Title: Tfcp2 (Alpha-globin transcription factor CP2), Mus musculus [Q9ERA0]

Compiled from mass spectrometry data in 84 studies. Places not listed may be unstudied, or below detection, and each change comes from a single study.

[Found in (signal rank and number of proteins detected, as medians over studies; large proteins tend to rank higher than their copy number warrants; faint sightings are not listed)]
MIN6 cells — no. 2600 of 8300 (1 study)
somites — no. 2800 of 7500 (1 study)
B16 cells — no. 2500 of 5600 (1 study)
anterior presomitic mesoderm — no. 2900 of 7500 (1 study)
posterior presomitic mesoderm — no. 3000 of 7400 (1 study)
astrocytes — no. 2900 of 6800 (2 studies, 2600 to 3200)
spermatocytes — no. 3100 of 7000 (1 study)
round spermatids — no. 3100 of 6100 (2 studies, 2100 to 4100)
lung fibroblasts — no. 3500 of 7100 (1 study)
fibroblasts — no. 3800 of 7900 (1 study)
mini-oocytes — no. 3300 of 6000 (1 study)
neocortex — no. 3200 of 5100 (1 study)
embryo head — no. 3800 of 7400 (1 study)
spinal cord stem cell cultures — no. 4000 of 7700 (1 study)
small cell lung cancer cells — no. 3500 of 5700 (1 study)
muscle stem cells — no. 3800 of 6900 (1 study)
brain — no. 4100 of 7800 (7 studies, 2300 to 6700)
hippocampus — no. 3900 of 6900 (6 studies, 1700 to 5000)
primary myoblasts — no. 3700 of 6000 (1 study)
liver — no. 3700 of 6100 (4 studies, 3400 to 4000)
C2C12 cells — no. 4100 of 7200 (1 study)
prefrontal cortex — no. 3800 of 6200 (1 study)
cancer-associated fibroblasts — no. 3600 of 5500 (1 study)
neural progenitor cells — no. 3900 of 6300 (1 study)
podocytes — no. 4200 of 7400 (1 study)
testis — no. 4900 of 9500 (2 studies, 4600 to 5200)
cortical astrocytes — no. 4000 of 6500 (1 study)
kidney — no. 4500 of 7900 (5 studies, 3600 to 7300)
pancreatic islets — no. 4600 of 8500 (2 studies, 4200 to 5100)
NIH-3T3 cells — no. 3800 of 5700 (1 study)
glomerulus — no. 4400 of 7200 (2 studies, 4000 to 4700)
embryonic stem cells — no. 4200 of 6500 (2 studies, 3100 to 5300)
cerebral cortex — no. 4400 of 7000 (1 study)
retina — no. 4400 of 6700 (4 studies, 3900 to 4900)
glomeruli — no. 5300 of 9700 (1 study)
NSC-34 cells — no. 4300 of 6300 (1 study)
cerebellum — no. 4500 of 6900 (3 studies, 3500 to 4800)
hepatoma cells — no. 5000 of 8600 (1 study)
spermatogonia — no. 4600 of 7300 (1 study)
hypothalamus — no. 4600 of 7100 (2 studies, 4500 to 4700)
thalamus — no. 5200 of 8800 (1 study)
lung — no. 5200 of 8800 (2 studies, 4100 to 6200)
ovary — no. 5000 of 7900 (1 study)
dorsal root ganglion — no. 5200 of 8800 (2 studies, 5200 to 5300)
hippocampal neurons — no. 4800 of 7300 (2 studies, 4600 to 4900)
Th2 cells — no. 4800 of 7200 (1 study)
microglia — no. 4800 of 7400 (3 studies, 3900 to 6500)
B16-F10 cells — no. 4900 of 7400 (1 study)
embryonic fibroblasts — no. 5300 of 8800 (3 studies, 4600 to 5400)
BV-2 cells — no. 4800 of 7100 (2 studies, 4000 to 5500)
primary neurons — no. 5500 of 9200 (1 study)
pluripotent stem cells — no. 4800 of 7000 (1 study)
spinal cord macrophages — no. 5700 of 8400 (1 study)

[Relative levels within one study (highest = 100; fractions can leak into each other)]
fractions of neural stem cells: nucleus 100, whole 31, cytosol 19

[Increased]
50 nM rapamycin (40 h) vs DMSO in Ctu1 knockout cells — mouse EPP2 pancreatic cancer cells with doxycycline-induced Cas9 — 1.5× (n=5)

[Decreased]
CD3/CD28 activation for 24 h vs non-stimulated, empty vector — primary CD4+ T cells from mice transduced with an empty vector — 1.5× (n=4)
CD3/CD28 activation for 48 h vs non-stimulated, empty vector — primary CD4+ T cells from mice transduced with an empty vector — 1.8× (n=4)
wild-type C. rodentium-attached cells (6 dpi) vs uninfected — EpCAM+ colonic epithelial cells sorted from distal colon of C57BL/6 mice — 1.9× (n=3)
CRM12 C. rodentium-attached cells (6 dpi) vs uninfected — EpCAM+ colonic epithelial cells sorted from distal colon of C57BL/6 mice — 1.9× (n=3)
48 h of epiblast-like cell induction vs untreated — mouse embryonic stem cells (E14TG2a) differentiated towards epiblast-like cells — 2.8× (n=4)
72 h of epiblast-like cell induction vs untreated — mouse embryonic stem cells (E14TG2a) differentiated towards epiblast-like cells — 2× (n=4)
medium from Atg7 knockout adipocytes vs medium from wild type adipocytes, both on high-fat diet — medium conditioned for 24 h by gonadal white adipose tissue adipocytes from high-fat-diet-fed mice — 1.9× (n=4)
heterozygous Chchd10 mutant knock-in vs wild type — heart tissue of mice — 1.5× (n=4)

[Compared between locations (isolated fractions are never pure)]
nucleus vs whole cell input — mouse neural stem cells — 3.3× higher (n=4)
nucleus vs cytosol — mouse neural stem cells — 5.1× higher (n=4)